non-reducing end alpha-L-arabinofuranosidase (LOC_Os11g03730) in Oryza sativa

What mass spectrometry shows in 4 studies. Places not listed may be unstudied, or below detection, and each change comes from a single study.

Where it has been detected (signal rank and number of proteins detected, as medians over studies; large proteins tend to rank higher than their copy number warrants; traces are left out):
leaf (Oryza sativa with Magnaporthe oryzae)	no. 470 of 2300 (1 study)
shoot (Oryza sativa with Rhizoctonia solani)	no. 700 of 4300 (1 study)
shoot	no. 740 of 4300 (1 study)
anther	no. 570 of 1700 (1 study)
leaf	no. 1200 of 4500 (2 studies, 660 to 1800)